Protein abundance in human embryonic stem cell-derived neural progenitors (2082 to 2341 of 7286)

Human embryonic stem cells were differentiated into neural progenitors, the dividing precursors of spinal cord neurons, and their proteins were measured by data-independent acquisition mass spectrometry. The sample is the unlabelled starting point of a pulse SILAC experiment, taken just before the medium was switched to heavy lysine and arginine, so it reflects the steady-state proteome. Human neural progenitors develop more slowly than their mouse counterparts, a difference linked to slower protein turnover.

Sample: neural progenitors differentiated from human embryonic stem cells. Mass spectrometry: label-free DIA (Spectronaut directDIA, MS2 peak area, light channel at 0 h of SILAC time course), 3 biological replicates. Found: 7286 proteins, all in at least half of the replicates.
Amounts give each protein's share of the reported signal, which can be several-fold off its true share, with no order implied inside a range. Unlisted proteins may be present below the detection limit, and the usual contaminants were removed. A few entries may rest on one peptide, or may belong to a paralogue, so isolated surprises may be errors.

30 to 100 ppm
ABCD3 [P28288]; ABCF2 [Q9UG63]; ADPRS [Q9NX46]; AGK [Q53H12]; ANXA3 [P12429]; AP3D1 [O14617]; ARFGAP1 [Q8N6T3]; ARHGAP17 [Q68EM7]; ARL6IP4 [Q66PJ3]; ARL6IP5 [O75915]; ARMT1 [Q9H993]; ARSB [P15848]; ATP2B1 [P20020]; ATP5MJ [P56378]; BAG2 [O95816]; CBX2 [Q14781]; CCDC167 [Q9P0B6]; CCS [O14618]; CDC23 [Q9UJX2]; CETN2 [P41208]; CHAF1A [Q13111]; CHMP3 [Q9Y3E7]; CHMP4A [Q9BY43].
CHMP6 [Q96FZ7]; CHTOP [Q9Y3Y2]; CIP2A [Q8TCG1]; CLTB [P09497]; CNOT9 [Q92600]; COX7A2L [O14548]; CPOX [P36551]; CREBBP [Q92793]; CTSC [P53634]; DAG1 [Q14118]; DAZAP1 [Q96EP5]; DDX56 [Q9NY93]; DHX29 [Q7Z478]; DIS3 [Q9Y2L1]; DLGAP5 [Q15398]; DMAP1 [Q9NPF5]; DNAJC2 [Q99543]; DNAJC3 [Q13217]; DNMT3A [Q9Y6K1]; E2F4 [Q16254]; EI24 [O14681]; EIF2A [Q9BY44]; EIF2B2 [P49770].
ELMO1 [Q92556]; ELP1 [O95163]; ENOPH1 [Q9UHY7]; EPHB3 [P54753]; EPN1 [Q9Y6I3]; EPS15L1 [Q9UBC2]; EXOSC9 [Q06265]; FADS1 [O60427]; FANCI [Q9NVI1]; FHL3 [Q13643]; FIS1 [Q9Y3D6]; FLII [Q13045]; FNTA [P49354]; FOXK1 [P85037]; FTSJ3 [Q8IY81]; GABPA [Q06546]; GATAD2B [Q8WXI9]; GDAP1 [Q8TB36]; GET4 [Q7L5D6]; GFAP [P14136]; GFM1 [Q96RP9]; GFUS [Q13630]; GINS1 [Q14691].
GINS3 [Q9BRX5]; GLYR1 [Q49A26]; GNG10 [P50151]; GNL1 [P36915]; GNL2 [Q13823]; GORASP2 [Q9H8Y8]; GPM6B [Q13491]; GPX8 [Q8TED1]; GSK3B [P49841]; GSTM2 [P28161]; GTF3C3 [Q9Y5Q9]; GTPBP1 [O00178]; HDGFL3 [Q9Y3E1]; HKDC1 [Q2TB90]; HNRNPLL [Q8WVV9]; HS6ST1 [O60243]; HYPK [Q9NX55]; IGFBP2 [P18065]; IQGAP2 [Q13576]; IRF2BP2 [Q7Z5L9]; JAM3 [Q9BX67]; KIAA1143 [Q96AT1]; KIAA1217 [Q5T5P2].
LARP7 [Q4G0J3]; LIN54 [Q6MZP7]; LMAN2L [Q9H0V9]; LZTFL1 [Q9NQ48]; MAGT1 [Q9H0U3]; MAPK3 [P27361]; MEAF6 [Q9HAF1]; MEX3B [Q6ZN04]; MICAL1 [Q8TDZ2]; MMS19 [Q96T76]; MPP2 [Q14168]; MRPL11 [Q9Y3B7]; MRPL19 [P49406]; MRPL22 [Q9NWU5]; MRPL38 [Q96DV4]; MRPL46 [Q9H2W6]; MRPL49 [Q13405]; MRPS26 [Q9BYN8]; MTCH1 [Q9NZJ7]; MTHFSD [Q2M296]; MTPN [P58546]; MVD [P53602]; MYADM [Q96S97].
MYOF [Q9NZM1]; NAA25 [Q14CX7]; NCALD [P61601]; NCAPG [Q9BPX3]; NDRG3 [Q9UGV2]; NDUFS5 [O43920]; NDUFV2 [P19404]; NDUFV3 [P56181]; NEFM [P07197]; NENF [Q9UMX5]; NEU1 [Q99519]; NFYB [P25208]; NHLRC2 [Q8NBF2]; NIFK [Q9BYG3]; NIPSNAP2 [O75323]; NIT1 [Q86X76]; NME7 [Q9Y5B8]; NOP53 [Q9NZM5]; NPM3 [O75607]; NUBP1 [P53384]; NUBP2 [Q9Y5Y2]; NUFIP2 [Q7Z417]; NUP153 [P49790].
NUP35 [Q8NFH5]; NUP62 [P37198]; OPA1 [O60313]; PALM [O75781]; PAPSS2 [O95340]; PAWR [Q96IZ0]; PAX6 [P26367]; PAXX [Q9BUH6]; PCM1 [Q15154]; PDE12 [Q6L8Q7]; PDPR [Q8NCN5]; PDXP [Q96GD0]; PGM2L1 [Q6PCE3]; PIMREG [Q9BSJ6]; PLEC [Q15149]; PMM2 [O15305]; POLD3 [Q15054]; POLR3K [Q9Y2Y1]; PPAN [Q9NQ55]; PPHLN1 [Q8NEY8]; PPIL4 [Q8WUA2]; PPM1A [P35813]; PPP1R14B [Q96C90].
PPP1R8 [Q12972]; PRCP [P42785]; PRKAG1 [P54619]; PRKAR2A [P13861]; PRPF38A [Q8NAV1]; PRPSAP1 [Q14558]; PSMD10 [O75832]; PTCD3 [Q96EY7]; PWP1 [Q13610]; PWP2 [Q15269]; QRICH1 [Q2TAL8]; RAD21 [O60216]; RAD23A [P54725]; RALB [P11234]; RAP2C [Q9Y3L5]; RBM28 [Q9NW13]; RBM42 [Q9BTD8]; RBM5 [P52756]; RBPMS [Q93062]; RCL1 [Q9Y2P8]; RFC1 [P35251]; RHOT1 [Q8IXI2]; RPF2 [Q9H7B2].
RPP25L [Q8N5L8]; RPP30 [P78346]; RRP15 [Q9Y3B9]; SALL2 [Q9Y467]; SARM1 [Q6SZW1]; SCRIB [Q14160]; SCYL1 [Q96KG9]; SEPTIN8 [Q92599]; SF3B4 [Q15427]; SLC25A10 [Q9UBX3]; SLC27A4 [Q6P1M0]; SLC2A3 [P11169]; SLC35B2 [Q8TB61]; SLC37A4 [O43826]; SLC7A5 [Q01650]; SLK [Q9H2G2]; SMAD4 [Q13485]; SMYD5 [Q6GMV2]; SNAP23 [O00161]; SNCG [O76070]; SNX2 [O60749]; SPAG7 [O75391]; SRC [P12931].
SRPK1 [Q96SB4]; SRPK2 [P78362]; SRSF4 [Q08170]; STAG1 [Q8WVM7]; STRN [O43815]; SYAP1 [Q96A49]; SYMPK [Q92797]; SZRD1 [Q7Z422]; TAB1 [Q15750]; TANC2 [Q9HCD6]; TBC1D15 [Q8TC07]; TBL3 [Q12788]; TELO2 [Q9Y4R8]; THOC3 [Q96J01]; TIAL1 [Q01085]; TM9SF3 [Q9HD45]; TMED7 [Q9Y3B3]; TMEM256 [Q8N2U0]; TMSB4X [P62328]; TOMM70 [O94826]; TPX2 [Q9ULW0]; TSC22D2 [O75157]; TST [Q16762].
TTYH1 [Q9H313]; UBA3 [Q8TBC4]; UBE2D1 [P51668]; UBE2S [Q16763]; UBE2T [Q9NPD8]; UBE3A [Q05086]; UCHL3 [P15374]; UFL1 [O94874]; UNC45A [Q9H3U1]; UNG [P13051]; UQCRB [P14927]; UQCRQ [O14949]; USP4 [Q13107]; USP9X [Q93008]; UTP18 [Q9Y5J1]; UTP3 [Q9NQZ2]; VASP [P50552]; WASL [O00401]; WDR33 [Q9C0J8]; WDR70 [Q9NW82]; WRNIP1 [Q96S55]; XAB2 [Q9HCS7]; XPNPEP1 [Q9NQW7].
YLPM1 [P49750]; ZC2HC1A [Q96GY0]; ZC3H18 [Q86VM9]; ZC3H4 [Q9UPT8]; ZMYM4 [Q5VZL5]; ZMYND8 [Q9ULU4]; ZPR1 [O75312].